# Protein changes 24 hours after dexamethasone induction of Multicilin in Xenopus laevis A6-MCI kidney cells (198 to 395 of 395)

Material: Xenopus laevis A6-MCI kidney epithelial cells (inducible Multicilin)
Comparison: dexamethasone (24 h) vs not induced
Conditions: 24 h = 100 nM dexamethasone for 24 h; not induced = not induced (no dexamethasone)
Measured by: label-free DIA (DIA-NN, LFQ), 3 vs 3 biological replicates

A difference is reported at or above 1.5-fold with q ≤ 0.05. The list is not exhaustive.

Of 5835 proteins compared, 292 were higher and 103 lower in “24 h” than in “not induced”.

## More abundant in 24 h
Proline dehydrogenase (prodh.L): 2×; WD repeat-containing protein 19 (wdr19.L): 1.9×; DnaJ homolog subfamily C member 21 isoform X1 (dnajc21.L): 1.9×; Histone chaperone asf1a-B (asf1ab): 1.9×; Anti-apoptotic protein NR13 (bcl2l10.L): 1.9×; Dynein assembly factor 5, axonemal-like (dnaaf5.S): 1.9×; Centrosomal protein of 112 kDa-like isoform X1 (LOC108701206): 1.9×; 2',3'-cyclic-nucleotide 3'-phosphodiesterase (cnp.S): 1.9×; Pkp3-prov protein (pkp3.L): 1.9×; ADP-ribosylation factor (arf1.S): 1.9×; riboflavin kinase (rfk.S): 1.9×; riboflavin kinase (rfk.L): 1.9×; SRSF protein kinase 2 isoform X1 (LOC108711189): 1.9×; Disabled homolog 2-interacting protein isoform X1 (LOC108698203): 1.9×; Voltage-gated hydrogen channel 1 (hvcn1): 1.9×; Intraflagellar transport protein 70A (ift70a): 1.9×; 5'-nucleotidase domain-containing protein 3-like isoform X1 (nt5dc3.L): 1.9×; Uncharacterized aarF domain-containing protein kinase 5 isoform X1 (adck5.L): 1.8×; Tubulin beta chain (tubb4b.S): 1.8×; AHA1, activator of heat shock 90kDa protein ATPase homolog 1 S homeolog (ahsa1.S): 1.8×; Deoxyuridine 5'-triphosphate nucleotidohydrolase (dut.S): 1.8×; D-beta-hydroxybutyrate dehydrogenase, mitochondrial isoform X1 (bdh1a.S): 1.8×; Protein kintoun (dnaaf2): 1.8×; Intraflagellar transport 22 S homeolog isoform X1 (ift22.S): 1.8×; Kinesin-like protein (kif2a.S): 1.8×; DnaJ heat shock protein family (Hsp40) member C9 L homeolog (dnajc9.L): 1.8×.
Acylphosphatase-1 (acyp1): 1.8×; Cytochrome c oxidase assembly factor 7B (coa7-b): 1.8×; Cordon-bleu protein-like 1 isoform X1 (LOC108702973): 1.8×; Nucleolar RNA helicase 2-A (ddx21-a): 1.7×; Cystatin-A isoform X1 (LOC108707815): 1.7×; PIN2 (TERF1) interacting telomerase inhibitor 1 L homeolog (pinx1.L): 1.7×; Phospholipid scramblase (LOC108711793): 1.7×; Box C/D snoRNA protein 1 isoform X1 (znhit6.S): 1.7×; MGC85288 protein (rab24.L): 1.7×; DNA topoisomerase 2 (top2a.L): 1.7×; Mitochondrial glutamate carrier 1 (slc25a18.S): 1.7×; Large ribosomal subunit protein uL4B (rpl4-b): 1.7×; Slc3a2-prov protein (slc3a2.S): 1.7×; G-protein-signaling modulator 1 isoform X1 (gpsm1.L): 1.7×; TUB like protein 3 L homeolog (tulp3.L): 1.7×; Glucose 1,6-bisphosphate synthase-like (LOC108705411): 1.7×; Glutamine synthetase (glul): 1.7×; Cilia and flagella associated protein 410 S homeolog (cfap410.S): 1.7×; Serine/threonine-protein phosphatase 2A regulatory subunit B'' subunit gamma isoform X1 (ppp2r3c.L): 1.7×; glycerol kinase (gk.S): 1.6×; Palmitoyltransferase (zdhhc13.L): 1.6×; DnaJ heat shock protein family (Hsp40) member A1 L homeolog (dnaja1.L): 1.6×; Store-operated calcium entry-associated regulatory factor (saraf): 1.6×; Dynein light chain Tctex-type 1 L homeolog (dynlt1.L): 1.6×; beta-N-acetylhexosaminidase (hexdl.L): 1.6×; Serine/threonine-protein kinase Nek5 isoform X1 (nek5.L): 1.6×.
Taxilin beta isoform X1 (txlna.S): 1.6×; Intraflagellar transport protein 122 homolog (ift122.L): 1.6×; Cathepsin L-like precursor (LOC113939961): 1.6×; NAD kinase 2, mitochondrial (LOC108718411): 1.6×; 1-phosphatidylinositol 4,5-bisphosphate phosphodiesterase (plcb3.L): 1.6×; aminoacyl-tRNA hydrolase (LOC108715906): 1.6×; HEAT repeat-containing protein 6 (heatr6): 1.6×; Nucleolar RNA helicase 2-B (ddx21-b): 1.6×; Beta-1,4 N-acetylgalactosaminyltransferase (b4galnt1.L): 1.6×; Peptidyl-prolyl cis-trans isomerase D (ppid.L): 1.6×; MGC84230 protein (perp.S): 1.6×; FERM, ARHGEF and pleckstrin domain-containing protein 2 (farp2.L): 1.6×; MGC68822 protein (baiap2l1.S): 1.6×; LOC100158356 protein (larp4.S): 1.6×; MGC130979 protein (sptlc3.S): 1.5×; ATP-binding cassette sub-family B member 10, mitochondrial-like isoform X1 (LOC121393065): 1.5×; Golgi membrane protein 1 isoform X1 (golm1.S): 1.5×; Nucleoside diphosphate kinase (nme6.L): 1.5×; Zona pellucida sperm-binding protein 3 receptor isoform X1 (c4bpa.L): 1.5×; Mucin-1 (muc1.S): 1.5×; Cytochrome b5 type B (Outer mitochondrial membrane) L homeolog (cyb5b.L): 1.5×; Small ribosomal subunit protein eS7 (rps7): 1.5×; Retinoblastoma-associated protein isoform X1 (rb1.S): 1.5×; rRNA N(6)-adenosine-methyltransferase ZCCHC4 (zcchc4): 1.5×; PRA1 family protein (arl6ip5.S): 1.5×; Metalloreductase STEAP3 isoform X1 (steap3.L): 1.5×.
T-complex protein 1 subunit theta (cct8.S): 1.5×.

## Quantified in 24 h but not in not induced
Cilia- and flagella-associated protein 44 (cfap44.L): 3/3 replicates; MGC81377 protein (nphp1.L): 3/3 replicates; Cilia- and flagella-associated protein 58 (LOC108695691): 3/3 replicates; C2 domain-containing protein 3 (c2cd3.S): 3/3 replicates; Dynein axonemal intermediate chain 4 (dnai4): 3/3 replicates; Golgin subfamily A member 6-like protein 7 (LOC108717279): 3/3 replicates; T-complex protein 11-like protein 2 isoform X1 (tcp11l2.S): 3/3 replicates; Cilia- and flagella-associated protein 45 (cfap45.S): 3/3 replicates; Interleukin-1 receptor-associated kinase 1-binding protein 1 homolog (irak1bp1): 3/3 replicates; LOC495993 protein (ribc1.S): 3/3 replicates; Cilia- and flagella-associated protein 57 (cfap57.L): 3/3 replicates.
Sperm-associated antigen 8 (LOC108705083): 3/3 replicates; EF-hand domain-containing family member C2 (efhc2.S): 3/3 replicates; Centriolar coiled-coil protein of 110 kDa (ccp110.L): 3/3 replicates; Centromere protein J (cenpj.L): 3/3 replicates; Coiled-coil domain containing 15 S homeolog (ccdc15.S): 3/3 replicates; TRAF3-interacting protein 1 (traf3ip1.L): 3/3 replicates; Double Zinc ribbon and Ankyrin repeat-containing protein 1 isoform X1 (dzank1.L): 3/3 replicates; Fibrous sheath-interacting protein 1 (fsip1): 3/3 replicates; Tetratricopeptide repeat protein 23-like isoform X1 (ttc23l.L): 3/3 replicates; Dynein regulatory complex protein 11 (iqca1.L): 3/3 replicates; Centrosomal protein of 89 kDa (cep89.L): 3/3 replicates.
Ankyrin repeat domain 42 L homeolog isoform X1 (ankrd42.L): 3/3 replicates; Dynein heavy chain 3, axonemal (dnah3.S): 3/3 replicates; Uncharacterized protein C7orf57 (c7orf57.L): 3/3 replicates; Dynein axonemal assembly factor 8 (dnaaf8): 3/3 replicates; Leukemia inhibitory factor receptor (lifr.S): 3/3 replicates; Uncharacterized protein LOC108696555 isoform X1 (LOC108696555): 3/3 replicates; Fibronectin type 3 and ankyrin repeat domains protein 1 (fank1.L): 3/3 replicates; EF-hand calcium-binding domain-containing protein 5 isoform X1 (efcab5.S): 3/3 replicates; Dynein heavy chain 10, axonemal isoform X1 (dnah10.L): 3/3 replicates; Leucine-rich repeat-containing protein 23 isoform X1 (lrrc23.S): 3/3 replicates; IQ domain-containing protein E (iqce.L): 3/3 replicates.
Alstrom syndrome protein 1 isoform X1 (alms1.L): 3/3 replicates; Dynein heavy chain 9, axonemal isoform X1 (dnah9.S): 3/3 replicates; Oocyte Zinc finger protein XlCOF29 isoform X1 (LOC398339): 3/3 replicates; Cytoplasmic dynein 2 intermediate chain 1 isoform X1 (dync2i1.L): 3/3 replicates; Serine/threonine kinase-like domain containing 1 L homeolog isoform X1 (stkld1.L): 3/3 replicates; Tektin (tekt2.S): 3/3 replicates; EF-hand calcium-binding domain-containing protein 6 (LOC108712533): 3/3 replicates; Ropporin-1-like protein (ropn1l): 3/3 replicates; Palmitoyltransferase (zdhhc23.L): 3/3 replicates; Sperm acrosome associated 9 L homeolog isoform X1 (spaca9.L): 3/3 replicates; Centrosome-associated protein 350 isoform X1 (cep350.L): 3/3 replicates.
Ankyrin and Armadillo repeat-containing protein (ankar.L): 3/3 replicates; Centrosomal protein 83kDa L homeolog (cep83.L): 3/3 replicates; Probable tubulin polyglutamylase TTLL9 (LOC108700968): 3/3 replicates; Dynein axonemal intermediate chain 2 (dnai2): 3/3 replicates; Ciliary-associated calcium-binding coiled-coil protein 1 (cabcoco1.L): 3/3 replicates; Mitochondria-eating protein (spata18): 3/3 replicates; Prostaglandin G/H synthase 2 precursor (ptgs2.S): 3/3 replicates; Enkurin, TRPC channel interacting protein L homeolog (enkur.L): 3/3 replicates; Sperm autoantigenic protein 17 L homeolog isoform X1 (spa17.L): 3/3 replicates; F-box only protein 16 isoform X1 (fbxo16.L): 3/3 replicates; Coiled-coil domain-containing protein 157-like isoform X1 (LOC108715346): 3/3 replicates.
CBY1-interacting BAR domain-containing protein 2 (cibar2b.S): 3/3 replicates; X-ray radiation resistance-associated protein 1 isoform X1 (xrra1.L): 3/3 replicates; Coiled-coil alpha-helical rod protein 1 (cchcr1.L): 3/3 replicates; protein fantom (rpgrip1l.L): 3/3 replicates; Dynein heavy chain 7, axonemal isoform X2 (dnah7.L): 3/3 replicates; Radial spoke head 10 homolog B (rsph10b.S): 3/3 replicates; Coiled-coil domain-containing protein 96 (LOC108706532): 3/3 replicates; Protein KATNIP homolog isoform X1 (katnip.L): 3/3 replicates; PIH1 domain-containing protein 2 (pih1d2.L): 3/3 replicates; Uncharacterized protein LOC108705424 isoform X1 (LOC108705424): 3/3 replicates; Outer Dynein arm-docking complex subunit 3 isoform X1 (odad3.L): 3/3 replicates.
Centrosome-associated protein 350 isoform X1 (LOC108698182): 3/3 replicates; Centrosomal protein of 162 kDa (LOC108716877): 3/3 replicates; Fas-binding factor 1 homolog isoform X1 (fbf1.L): 3/3 replicates; Ciliary microtubule associated protein 1A (cimap1a): 3/3 replicates; Cilia- and flagella-associated protein 54 isoform X1 (LOC108711037): 3/3 replicates; Testis-expressed protein 9 isoform X1 (tex9.L): 3/3 replicates; Sperm flagellar protein 1 (spef1): 3/3 replicates; LOC496054 protein (rsph1.L): 3/3 replicates; Regulator of G-protein signaling 22 isoform X1 (rgs22.L): 3/3 replicates; Coiled-coil domain containing 63 L homeolog isoform X1 (ccdc63.L): 3/3 replicates; Uncharacterized protein alms1.S isoform X1 (alms1.S): 3/3 replicates.
MGC83481 protein (rabl2b.L): 3/3 replicates; Bardet-Biedl syndrome 2 protein homolog (bbs2.S): 3/3 replicates; Sperm-associated antigen 17 isoform X1 (spag17.L): 3/3 replicates; Dynein intermediate chain 3, axonemal (dnai3.L): 3/3 replicates.

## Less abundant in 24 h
ADAM metallopeptidase domain 9 L homeolog (adam9.L): 1.7×; H-2 class I histocompatibility antigen, Q9 alpha chain (LOC108698552): 1.7×; Girdin isoform X1 (LOC431899): 1.7×; Protein phosphatase 1H isoform X1 (ppm1j.L): 1.7×; Laminin subunit alpha-5 isoform X1 (lama5.L): 1.6×; Glutathione hydrolase (ggt1.L): 1.6×; MGC68706 protein (gnas.L): 1.6×; Cathepsin S (ctss.S): 1.6×; FERM domain-containing protein 8 (frmd8): 1.6×; Sister chromatid cohesion protein DCC1 (dscc1): 1.6×; Epiplakin-like (LOC108718623): 1.6×; Tetraspanin (tspan1.L): 1.6×; Synaptopodin (LOC108712637): 1.6×; Trophoblast glycoprotein (tpbg.S): 1.6×; Oxidative stress-induced growth inhibitor 2 (osgin2.S): 1.6×; ADP-ribosyl cyclase/cyclic ADP-ribose hydrolase (cd38.L): 1.6×; Cysteine protease ATG4C (atg4c): 1.6×; Uncharacterized protein XB5729910.S isoform X1 (XB5729910.S): 1.6×; Tartrate-resistant acid phosphatase type 5 (acp5.L): 1.6×.
Tetraspanin (cd63.S): 1.6×; Uncharacterized protein LOC108719503 (LOC108719503): 1.6×; LIM and cysteine-rich domains protein 1 (lmcd1.S): 1.6×; Supervillin isoform X1 (svil.L): 1.6×; ATP binding cassette subfamily B member 1 L homeolog (abcb1.L): 1.6×; Basement membrane-specific heparan sulfate proteoglycan core protein isoform X1 (hspg2.L): 1.6×; Sodium/potassium-transporting ATPase subunit beta (atp1b1.L): 1.6×; Islet cell autoantigen 1 S homeolog isoform X1 (ica1.S): 1.5×; Synaptopodin isoform X1 (LOC108710822): 1.5×; Aryl hydrocarbon receptor (ahr.L): 1.5×; Kunitz-type protease inhibitor 1 (spint1.L): 1.5×; Formin homology 2 domain containing 1 L homeolog (fhod1.L): 1.5×; MGC80605 protein (fhl3.S): 1.5×; Proline and serine-rich protein 2 (proser2.S): 1.5×; CCAAT/enhancer-binding protein (cebpb.L): 1.5×; Fatty acid synthase (fasn.L): 1.5×; Interferon gamma receptor 1 (ifngr1.S): 1.5×; Glycolipid transfer protein A (gltp-a): 1.5×; Amyloid beta (A4) precursor-like protein 2 S homeolog isoform 2 precursor (aplp2.S): 1.5×.